# AGP1 – General amino acid permease AGP1 in Saccharomyces cerevisiae [P25376]

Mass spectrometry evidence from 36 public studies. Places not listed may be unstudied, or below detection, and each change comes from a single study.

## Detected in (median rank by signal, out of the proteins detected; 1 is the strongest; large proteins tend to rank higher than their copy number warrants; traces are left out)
- cultured cells; no. 2000 of 3700 (27 studies, middle half 1500 to 2300)

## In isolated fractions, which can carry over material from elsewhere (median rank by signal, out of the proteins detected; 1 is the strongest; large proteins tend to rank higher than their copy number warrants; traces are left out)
- cultured cells, carbonate-washed membranes; no. 460 of 2900 (1 study)
- cultured cells, 24,000 g pellet; no. 610 of 3400 (1 study)
- cultured cells, 12,000 g pellet; no. 680 of 3600 (1 study)
- cultured cells, crude membranes; no. 970 of 3500 (1 study)

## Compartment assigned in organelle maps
- plasma membrane; yeast cells

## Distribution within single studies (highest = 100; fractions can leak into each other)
- fractions of cultured cells: carbonate-washed membranes 100, ER membranes, Rtn1 immunoisolation 79, crude membranes 47, whole 15
- fractions of cultured cells: 24,000 g pellet 100, 12,000 g pellet 98, 6,000 g pellet 45, 1,000 g pellet 33, down to 3,000 g pellet 32

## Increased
- nitrogen limitation (C/N 50) vs carbon limitation [Saccharomyces cerevisiae chemostat cultures at dilution rate 0.2 per hour]: 1.6× (n=2)
- PMR1 deletion vs wild type [Saccharomyces cerevisiae cells grown on synthetic minimal glucose medium for 24 h]: 1.4× (n=3)
- oleate vs glucose as carbon source [whole cells of Saccharomyces cerevisiae strain BY4741]: 2.3× (n=4)

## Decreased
- PAN3 deletion vs wild type [Saccharomyces cerevisiae cells]: 1.6× (n=4)
- ubc4 deletion vs wild type [exponentially growing Saccharomyces cerevisiae W303 cells in YEPD medium at 25 °C]: 1.6× (n=3)
- desiccated and rehydrated soluble fraction vs total lysate [clarified lysate of Saccharomyces cerevisiae BY4742 cells from log-phase culture]: 2.1× (n=3)
- 8 mM DTT (2 h) vs untreated [whole-cell homogenate of Saccharomyces cerevisiae (strain SSY122) cells grown in SCD medium]: 1.7× (n=3)
- prior heat shock vs no heat shock, 20 h glucose starvation [haploid Saccharomyces cerevisiae cells grown in SCD medium]: 1.8× (n=4)

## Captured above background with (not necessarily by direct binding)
- microcystin-LR beads (rapamycin-treated cells) vs empty beads [pull-downs from Saccharomyces cerevisiae cell lysates]: 2.9× (n=3)

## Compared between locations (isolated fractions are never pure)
- Elo3-isolated ER membranes vs whole cell lysate [Saccharomyces cerevisiae cells expressing Elo3 bait grown in SCD complete medium]: 19× higher (n=3)
- Rtn1-isolated ER membranes vs whole cell lysate [Saccharomyces cerevisiae cells expressing Rtn1 bait grown in SCD complete medium]: 19× higher (n=3)

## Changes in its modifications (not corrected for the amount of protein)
- S101 phosphorylation (P25376): 8 days of starvation vs exponential growth, both untreated [Saccharomyces cerevisiae cells grown in SD medium]: 4.2× higher (n=3)
- S101 phosphorylation (P25376): heat shock vs exponential growth, both untreated [Saccharomyces cerevisiae cells grown in SD medium]: 2.8× higher (n=3)
- S101 phosphorylation (P25376): nitrogen starvation vs exponential growth, wild type [Saccharomyces cerevisiae wild-type cells grown in synthetic dextrose complete medium]: 2.7× higher (n=6)
- S101 phosphorylation (P25376): starvation vs exponential growth [Saccharomyces cerevisiae BY4741 cells]: 4.2× higher (n=2)
- S102 phosphorylation (P25376): nitrogen starvation vs exponential growth, wild type [Saccharomyces cerevisiae wild-type cells grown in synthetic dextrose complete medium]: 2.8× higher (n=6)
- S2 phosphorylation (P25376): nitrogen starvation vs exponential growth, wild type [Saccharomyces cerevisiae wild-type cells grown in synthetic dextrose complete medium]: 7.1× higher (n=6)
- S3 phosphorylation (P25376): nitrogen starvation vs exponential growth, wild type [Saccharomyces cerevisiae wild-type cells grown in synthetic dextrose complete medium]: 8.1× higher (n=6)
- S4 phosphorylation (P25376): nitrogen starvation vs exponential growth, wild type [Saccharomyces cerevisiae wild-type cells grown in synthetic dextrose complete medium]: 6.8× higher (n=6)
- S514 phosphorylation (P25376): rapamycin for 1 h vs untreated, in npr1 deletion cells [Saccharomyces cerevisiae cells grown in synthetic dextrose complete medium]: 3× higher (n=3)
- S6 phosphorylation (P25376): nitrogen starvation vs exponential growth, wild type [Saccharomyces cerevisiae wild-type cells grown in synthetic dextrose complete medium]: 9.1× higher (n=6)
- S84 phosphorylation (P25376): rapamycin for 1 h vs untreated, in npr1 deletion cells [Saccharomyces cerevisiae cells grown in synthetic dextrose complete medium]: 2.4× higher (n=3)
- S87 phosphorylation (P25376): nitrogen starvation vs exponential growth, wild type [Saccharomyces cerevisiae wild-type cells grown in synthetic dextrose complete medium]: 2.1× higher (n=6)
- S87 phosphorylation (P25376): starvation vs exponential growth [Saccharomyces cerevisiae BY4741 cells]: 2.7× lower (n=2)
- S90 phosphorylation (P25376): starvation vs exponential growth [Saccharomyces cerevisiae BY4741 cells]: quantified only in Exponential (n=2)
- T83 phosphorylation (P25376): nitrogen starvation vs exponential growth, wild type [Saccharomyces cerevisiae wild-type cells grown in synthetic dextrose complete medium]: 7.3× higher (n=6)